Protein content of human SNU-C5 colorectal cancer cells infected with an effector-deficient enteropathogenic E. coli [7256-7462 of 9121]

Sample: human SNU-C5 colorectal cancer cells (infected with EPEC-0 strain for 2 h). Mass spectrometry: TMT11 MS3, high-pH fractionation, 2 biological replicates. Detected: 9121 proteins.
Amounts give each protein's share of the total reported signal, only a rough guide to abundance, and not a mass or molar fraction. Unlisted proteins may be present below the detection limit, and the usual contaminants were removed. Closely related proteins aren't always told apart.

7256. TRIM36, E3 ubiquitin-protein ligase TRIM36 from Homo sapiens  5.2 ppm
7257. PER2, Period circadian protein homolog 2 from Homo sapiens  5.2 ppm, seen in 1 of 2
7258. RAB24, Ras-related protein Rab-24 from Homo sapiens  5.2 ppm
7259. PROSER1, Proline and serine-rich protein 1 from Homo sapiens  5.1 ppm
7260. TXNDC11, Thioredoxin domain-containing protein 11 from Homo sapiens  5.1 ppm, seen in 1 of 2
7261. KDM5A, Lysine-specific demethylase 5A from Homo sapiens  5.1 ppm
7262. ARL6IP4, ADP-ribosylation factor-like protein 6-interacting protein 4 from Homo sapiens  5.1 ppm
7263. MCL1, Induced myeloid leukemia cell differentiation protein Mcl-1 from Homo sapiens  5.1 ppm
7264. allR, HTH-type transcriptional repressor AllR from Escherichia coli  5.1 ppm
7265. TCP11L1, T-complex protein 11-like protein 1 from Homo sapiens  5.1 ppm, seen in 1 of 2
7266. PECR, Peroxisomal trans-2-enoyl-CoA reductase from Homo sapiens  5.1 ppm, seen in 1 of 2
7267. TMCC1, Transmembrane and coiled-coil domains protein 1 from Homo sapiens  5.1 ppm
7268. TESC, Calcineurin B homologous protein 3 from Homo sapiens  5.1 ppm
7269. MTBP, Mdm2-binding protein from Homo sapiens  5.1 ppm
7270. SHANK2, SH3 and multiple ankyrin repeat domains protein 2 from Homo sapiens  5.1 ppm
7271. DOCK4, Dedicator of cytokinesis protein 4 from Homo sapiens  5.1 ppm
7272. rlmN, Dual-specificity RNA methyltransferase RlmN from Escherichia coli  5.1 ppm
7273. SPTBN4, Spectrin beta chain, non-erythrocytic 4 from Homo sapiens  5.1 ppm, seen in 1 of 2
7274. yhhX, Uncharacterized oxidoreductase YhhX from Escherichia coli  5.1 ppm
7275. CDC7, Cell division cycle 7-related protein kinase from Homo sapiens  5.1 ppm
7276. AMPD3, AMP deaminase 3 from Homo sapiens  5.1 ppm
7277. KIF16B, Kinesin-like protein KIF16B from Homo sapiens  5 ppm
7278. ribD, Riboflavin biosynthesis protein RibD from Escherichia coli  5 ppm
7279. ychN, Protein YchN from Escherichia coli  5 ppm
7280. ARAP2, Arf-GAP with Rho-GAP domain, ANK repeat and PH domain-containing protein 2 from Homo sapiens  5 ppm
7281. FAM133B, Protein FAM133B from Homo sapiens  5 ppm
7282. PWWP2A, PWWP domain-containing protein 2A from Homo sapiens  5 ppm
7283. mlaD, Intermembrane phospholipid transport system binding protein MlaD from Escherichia coli  5 ppm
7284. ALDH6A1, Methylmalonate-semialdehyde/malonate-semialdehyde dehydrogenase [acylating], mitochondrial from Homo sapiens  5 ppm
7285. EPAS1, Endothelial PAS domain-containing protein 1 from Homo sapiens  5 ppm, seen in 1 of 2
7286. FLCN, Folliculin from Homo sapiens  5 ppm
7287. ZNF141, Zinc finger protein 141 from Homo sapiens  5 ppm, seen in 1 of 2
7288. cnu, OriC-binding nucleoid-associated protein from Escherichia coli  5 ppm
7289. CDC42SE1, CDC42 small effector protein 1 from Homo sapiens  5 ppm
7290. MON1B, Vacuolar fusion protein MON1 homolog B from Homo sapiens  5 ppm
7291. NAA38, N-alpha-acetyltransferase 38, NatC auxiliary subunit from Homo sapiens  5 ppm
7292. cybC, Soluble cytochrome b562 from Escherichia coli  4.9 ppm, seen in 1 of 2
7293. APH1A, Gamma-secretase subunit APH-1A from Homo sapiens  4.9 ppm
7294. CENPT, Centromere protein T from Homo sapiens  4.9 ppm
7295. hflX, GTPase HflX from Escherichia coli  4.9 ppm
7296. SURF1, Surfeit locus protein 1 from Homo sapiens  4.9 ppm, seen in 1 of 2
7297. rph, Truncated inactive ribonuclease PH from Escherichia coli  4.9 ppm
7298. BBC3, Bcl-2-binding component 3, isoforms 1/2 from Homo sapiens  4.9 ppm, seen in 1 of 2
7299. cpdB, 2',3'-cyclic-nucleotide 2'-phosphodiesterase/3'-nucleotidase from Escherichia coli  4.9 ppm
7300. narH, Respiratory nitrate reductase 1 beta chain from Escherichia coli  4.9 ppm
7301. SLC25A25, Mitochondrial adenyl nucleotide antiporter SLC25A25 from Homo sapiens  4.9 ppm
7302. SLF2, SMC5-SMC6 complex localization factor protein 2 from Homo sapiens  4.9 ppm
7303. RALGPS2, Ras-specific guanine nucleotide-releasing factor RalGPS2 from Homo sapiens  4.9 ppm
7304. CDK19, Cyclin-dependent kinase 19 from Homo sapiens  4.9 ppm
7305. PGPEP1, Pyroglutamyl-peptidase 1 from Homo sapiens  4.9 ppm
7306. FRRS1, Ferric-chelate reductase 1 from Homo sapiens  4.9 ppm, seen in 1 of 2
7307. FAM89A, Protein FAM89A from Homo sapiens  4.9 ppm, seen in 1 of 2
7308. mscS, Small-conductance mechanosensitive channel from Escherichia coli  4.9 ppm
7309. SPRY2, Protein sprouty homolog 2 from Homo sapiens  4.9 ppm
7310. NIBAN1, Protein Niban 1 from Homo sapiens  4.9 ppm
7311. FBXL12, F-box/LRR-repeat protein 12 from Homo sapiens  4.9 ppm
7312. GAS2L1, GAS2-like protein 1 from Homo sapiens  4.9 ppm, seen in 1 of 2
7313. RBM41, RNA-binding protein 41 from Homo sapiens  4.9 ppm
7314. CYBC1, Cytochrome b-245 chaperone 1 from Homo sapiens  4.9 ppm
7315. SIN3B, Paired amphipathic helix protein Sin3b from Homo sapiens  4.9 ppm
7316. ZNF581, Zinc finger protein 581 from Homo sapiens  4.9 ppm
7317. HOMER2, Homer protein homolog 2 from Homo sapiens  4.9 ppm
7318. FAM210B, Protein FAM210B, mitochondrial from Homo sapiens  4.9 ppm, seen in 1 of 2
7319. FOXJ3, Forkhead box protein J3 from Homo sapiens  4.9 ppm
7320. DSE, Dermatan-sulfate epimerase from Homo sapiens  4.9 ppm
7321. PABIR1, PPP2R1A-PPP2R2A-interacting phosphatase regulator 1 from Homo sapiens  4.9 ppm, seen in 1 of 2
7322. hisD, Histidinol dehydrogenase from Escherichia coli  4.9 ppm
7323. FCHSD2, F-BAR and double SH3 domains protein 2 from Homo sapiens  4.8 ppm
7324. MUC4, Mucin-4 from Homo sapiens  4.8 ppm
7325. LIN37, Protein lin-37 homolog from Homo sapiens  4.8 ppm
7326. ZSWIM8, Zinc finger SWIM domain-containing protein 8 from Homo sapiens  4.8 ppm
7327. glnQ, Glutamine transport ATP-binding protein GlnQ from Escherichia coli  4.8 ppm, seen in 1 of 2
7328. STK25, Serine/threonine-protein kinase 25 from Homo sapiens  4.8 ppm
7329. RHOD, Rho-related GTP-binding protein RhoD from Homo sapiens  4.8 ppm
7330. galT, Galactose-1-phosphate uridylyltransferase from Escherichia coli  4.8 ppm
7331. ARHGAP23, Rho GTPase-activating protein 23 from Homo sapiens  4.8 ppm
7332. uvrY, Response regulator UvrY from Escherichia coli  4.8 ppm
7333. BCL7A, B-cell CLL/lymphoma 7 protein family member A from Homo sapiens  4.8 ppm, seen in 1 of 2
7334. ALKBH8, tRNA (carboxymethyluridine(34)-5-O)-methyltransferase ALKBH8 from Homo sapiens  4.8 ppm
7335. deoA, Thymidine phosphorylase from Escherichia coli  4.8 ppm
7336. SHARPIN, Sharpin from Homo sapiens  4.8 ppm
7337. TEAD3, Transcriptional enhancer factor TEF-5 from Homo sapiens  4.8 ppm
7338. MXRA7, Matrix-remodeling-associated protein 7 from Homo sapiens  4.8 ppm, seen in 1 of 2
7339. PTEN, Phosphatidylinositol 3,4,5-trisphosphate 3-phosphatase and dual-specificity protein phosphatase PTEN from Homo sapiens  4.8 ppm
7340. TSPAN9, Tetraspanin-9 from Homo sapiens  4.8 ppm
7341. SS18L1, Calcium-responsive transactivator from Homo sapiens  4.8 ppm
7342. fdhE, Protein FdhE from Escherichia coli  4.8 ppm
7343. xthA, Exodeoxyribonuclease III from Escherichia coli  4.8 ppm
7344. MARVELD2, MARVEL domain-containing protein 2 from Homo sapiens  4.8 ppm
7345. rsmA, Ribosomal RNA small subunit methyltransferase A from Escherichia coli  4.8 ppm
7346. CAB39L, Calcium-binding protein 39-like from Homo sapiens  4.7 ppm, seen in 1 of 2
7347. TGDS, dTDP-D-glucose 4,6-dehydratase from Homo sapiens  4.7 ppm
7348. ZHX1, Zinc fingers and homeoboxes protein 1 from Homo sapiens  4.7 ppm
7349. USP37, Ubiquitin carboxyl-terminal hydrolase 37 from Homo sapiens  4.7 ppm
7350. hha, Hemolysin expression-modulating protein Hha from Escherichia coli  4.7 ppm
7351. DDX60L, Probable ATP-dependent RNA helicase DDX60-like from Homo sapiens  4.7 ppm
7352. ATP8B1, Phospholipid-transporting ATPase IC from Homo sapiens  4.7 ppm, seen in 1 of 2
7353. TCF7L2, Transcription factor 7-like 2 from Homo sapiens  4.7 ppm, seen in 1 of 2
7354. DERL2, Derlin-2 from Homo sapiens  4.7 ppm
7355. pdxY, Pyridoxal kinase PdxY from Escherichia coli  4.7 ppm
7356. TLE5, TLE family member 5 from Homo sapiens  4.7 ppm
7357. TSKU, Tsukushi from Homo sapiens  4.7 ppm
7358. LYSMD3, LysM and putative peptidoglycan-binding domain-containing protein 3 from Homo sapiens  4.7 ppm
7359. GTF3C6, General transcription factor 3C polypeptide 6 from Homo sapiens  4.7 ppm
7360. ybiB, Uncharacterized protein YbiB from Escherichia coli  4.7 ppm
7361. RAD17, Cell cycle checkpoint protein RAD17 from Homo sapiens  4.7 ppm, seen in 1 of 2
7362. PPP2R5B, Serine/threonine-protein phosphatase 2A 56 kDa regulatory subunit beta isoform from Homo sapiens  4.7 ppm
7363. TUBAL3, Tubulin alpha chain-like 3 from Homo sapiens  4.7 ppm
7364. PCCA, Propionyl-CoA carboxylase alpha chain, mitochondrial from Homo sapiens  4.7 ppm
7365. HERPUD1, Homocysteine-responsive endoplasmic reticulum-resident ubiquitin-like domain member 1 protein from Homo sapiens  4.7 ppm
7366. yecA, Uncharacterized protein YecA from Escherichia coli  4.7 ppm
7367. TMEM238, Transmembrane protein 238 from Homo sapiens  4.6 ppm, seen in 1 of 2
7368. TSC22D4, TSC22 domain family protein 4 from Homo sapiens  4.6 ppm
7369. TDRKH, Tudor and KH domain-containing protein from Homo sapiens  4.6 ppm
7370. ZFAND3, AN1-type zinc finger protein 3 from Homo sapiens  4.6 ppm
7371. AHDC1, Transcription factor Gibbin from Homo sapiens  4.6 ppm
7372. ZNF214, Zinc finger protein 214 from Homo sapiens  4.6 ppm, seen in 1 of 2
7373. FHAD1, Forkhead-associated domain-containing protein 1 from Homo sapiens  4.6 ppm, seen in 1 of 2
7374. TRPT1, tRNA 2'-phosphotransferase 1 from Homo sapiens  4.6 ppm
7375. mrcB, Penicillin-binding protein 1B from Escherichia coli  4.6 ppm
7376. KIAA0930, Uncharacterized protein KIAA0930 from Homo sapiens  4.6 ppm
7377. PDCL, Phosducin-like protein from Homo sapiens  4.6 ppm
7378. RAB11FIP5, Rab11 family-interacting protein 5 from Homo sapiens  4.6 ppm
7379. POC5, Centrosomal protein POC5 from Homo sapiens  4.6 ppm
7380. MFSD5, Molybdate-anion transporter from Homo sapiens  4.6 ppm
7381. NFATC3, Nuclear factor of activated T-cells, cytoplasmic 3 from Homo sapiens  4.6 ppm, seen in 1 of 2
7382. ycfH, Uncharacterized metal-dependent hydrolase YcfH from Escherichia coli  4.6 ppm
7383. CSF1, Macrophage colony-stimulating factor 1 from Homo sapiens  4.6 ppm
7384. TRIM68, E3 ubiquitin-protein ligase TRIM68 from Homo sapiens  4.6 ppm
7385. EEPD1, Endonuclease/exonuclease/phosphatase family domain-containing protein 1 from Homo sapiens  4.6 ppm
7386. DUSP6, Dual specificity protein phosphatase 6 from Homo sapiens  4.6 ppm
7387. CD83, CD83 antigen from Homo sapiens  4.6 ppm
7388. DEPDC1, DEP domain-containing protein 1A from Homo sapiens  4.6 ppm
7389. iscA, Iron-binding protein IscA from Escherichia coli  4.6 ppm
7390. GYS2, Glycogen [starch] synthase, liver from Homo sapiens  4.6 ppm, seen in 1 of 2
7391. era, GTPase Era from Escherichia coli  4.6 ppm
7392. SEMA7A, Semaphorin-7A from Homo sapiens  4.6 ppm
7393. ZNF888, Zinc finger protein 888 from Homo sapiens  4.6 ppm
7394. UBE2W, Ubiquitin-conjugating enzyme E2 W from Homo sapiens  4.6 ppm
7395. COL13A1, Collagen alpha-1(XIII) chain from Homo sapiens  4.6 ppm
7396. SLC43A3, Equilibrative nucleobase transporter 1 from Homo sapiens  4.6 ppm, seen in 1 of 2
7397. WDTC1, WD and tetratricopeptide repeats protein 1 from Homo sapiens  4.6 ppm
7398. CPNE7, Copine-7 from Homo sapiens  4.5 ppm
7399. ACD, Adrenocortical dysplasia protein homolog from Homo sapiens  4.5 ppm
7400. iadA, Isoaspartyl dipeptidase from Escherichia coli  4.5 ppm
7401. queF, NADPH-dependent 7-cyano-7-deazaguanine reductase from Escherichia coli  4.5 ppm
7402. RHBDD1, Rhomboid-related protein 4 from Homo sapiens  4.5 ppm
7403. wecC, UDP-N-acetyl-D-mannosamine dehydrogenase from Escherichia coli  4.5 ppm
7404. ZNF701, Zinc finger protein 701 from Homo sapiens  4.5 ppm, seen in 1 of 2
7405. IFT140, Intraflagellar transport protein 140 homolog from Homo sapiens  4.5 ppm
7406. AFG1L, AFG1-like ATPase from Homo sapiens  4.5 ppm
7407. AGA, N(4)-(beta-N-acetylglucosaminyl)-L-asparaginase from Homo sapiens  4.5 ppm
7408. cobB, NAD-dependent protein deacylase from Escherichia coli  4.5 ppm
7409. AKR1B1, Aldo-keto reductase family 1 member B1 from Homo sapiens  4.5 ppm, seen in 1 of 2
7410. MDM2, E3 ubiquitin-protein ligase Mdm2 from Homo sapiens  4.5 ppm, seen in 1 of 2
7411. FAM110C, Protein FAM110C from Homo sapiens  4.5 ppm
7412. CCDC127, Coiled-coil domain-containing protein 127 from Homo sapiens  4.5 ppm
7413. PROS1, Vitamin K-dependent protein S from Homo sapiens  4.5 ppm, seen in 1 of 2
7414. TCHP, Trichoplein keratin filament-binding protein from Homo sapiens  4.5 ppm
7415. TCTN3, Tectonic-3 from Homo sapiens  4.5 ppm, seen in 1 of 2
7416. ygiF, Inorganic triphosphatase from Escherichia coli  4.5 ppm
7417. PHC1, Polyhomeotic-like protein 1 from Homo sapiens  4.5 ppm
7418. GALNS, N-acetylgalactosamine-6-sulfatase from Homo sapiens  4.5 ppm
7419. IFFO2, Intermediate filament family orphan 2 from Homo sapiens  4.5 ppm, seen in 1 of 2
7420. RNF167, E3 ubiquitin-protein ligase RNF167 from Homo sapiens  4.5 ppm, seen in 1 of 2
7421. dkgA, Methylglyoxal reductase DkgA from Escherichia coli  4.5 ppm
7422. acrR, HTH-type transcriptional regulator AcrR from Escherichia coli  4.4 ppm, seen in 1 of 2
7423. ADCY3, Adenylate cyclase type 3 from Homo sapiens  4.4 ppm
7424. FBXO38, F-box only protein 38 from Homo sapiens  4.4 ppm
7425. ARID4A, AT-rich interactive domain-containing protein 4A from Homo sapiens  4.4 ppm
7426. ZNF181, Zinc finger protein 181 from Homo sapiens  4.4 ppm
7427. MLYCD, Malonyl-CoA decarboxylase, mitochondrial from Homo sapiens  4.4 ppm
7428. hpf, Ribosome hibernation promoting factor from Escherichia coli  4.4 ppm
7429. folX, Dihydroneopterin triphosphate 2'-epimerase from Escherichia coli  4.4 ppm
7430. DTX2, Probable E3 ubiquitin-protein ligase DTX2 from Homo sapiens  4.4 ppm
7431. rraA, Regulator of ribonuclease activity A from Escherichia coli  4.4 ppm
7432. HOXB4, Homeobox protein Hox-B4 from Homo sapiens  4.4 ppm
7433. TUBA8, Tubulin alpha-8 chain from Homo sapiens  4.4 ppm, seen in 1 of 2
7434. fruA, PTS system fructose-specific EIIB'BC component from Escherichia coli  4.4 ppm
7435. MIER3, Mesoderm induction early response protein 3 from Homo sapiens  4.4 ppm, seen in 1 of 2
7436. MAPK7, Mitogen-activated protein kinase 7 from Homo sapiens  4.4 ppm
7437. FAM120C, Constitutive coactivator of PPAR-gamma-like protein 2 from Homo sapiens  4.4 ppm
7438. fdoG, Formate dehydrogenase-O major subunit from Escherichia coli  4.4 ppm
7439. PBXIP1, Pre-B-cell leukemia transcription factor-interacting protein 1 from Homo sapiens  4.4 ppm
7440. NFKBIB, NF-kappa-B inhibitor beta from Homo sapiens  4.4 ppm, seen in 1 of 2
7441. TPRA1, Transmembrane protein adipocyte-associated 1 from Homo sapiens  4.4 ppm, seen in 1 of 2
7442. SMCR8, Guanine nucleotide exchange protein SMCR8 from Homo sapiens  4.4 ppm
7443. MAML2, Mastermind-like protein 2 from Homo sapiens  4.3 ppm
7444. yciO, Uncharacterized protein YciO from Escherichia coli  4.3 ppm
7445. MAOB, Amine oxidase [flavin-containing] B from Homo sapiens  4.3 ppm
7446. ALDH3A1, Aldehyde dehydrogenase, dimeric NADP-preferring from Homo sapiens  4.3 ppm
7447. RETREG2, Reticulophagy regulator 2 from Homo sapiens  4.3 ppm
7448. RNF141, RING finger protein 141 from Homo sapiens  4.3 ppm, seen in 1 of 2
7449. fis, DNA-binding protein Fis from Escherichia coli  4.3 ppm
7450. TRAPPC2B, Trafficking protein particle complex subunit 2B from Homo sapiens  4.3 ppm
7451. GATA6, Transcription factor GATA-6 from Homo sapiens  4.3 ppm
7452. TRIM27, Zinc finger protein RFP from Homo sapiens  4.3 ppm
7453. LRIF1, Ligand-dependent nuclear receptor-interacting factor 1 from Homo sapiens  4.3 ppm
7454. SEPSECS, O-phosphoseryl-tRNA(Sec) selenium transferase from Homo sapiens  4.3 ppm
7455. LXN, Latexin from Homo sapiens  4.3 ppm
7456. NPEPL1, Probable aminopeptidase NPEPL1 from Homo sapiens  4.3 ppm
7457. DOCK6, Dedicator of cytokinesis protein 6 from Homo sapiens  4.3 ppm
7458. CRADD, Death domain-containing protein CRADD from Homo sapiens  4.3 ppm
7459. KRIT1, Krev interaction trapped protein 1 from Homo sapiens  4.3 ppm
7460. Q6ZSR9, Uncharacterized protein FLJ45252 from Homo sapiens  4.3 ppm
7461. pepP, Xaa-Pro aminopeptidase from Escherichia coli  4.3 ppm
7462. DOCK2, Dedicator of cytokinesis protein 2 from Homo sapiens  4.3 ppm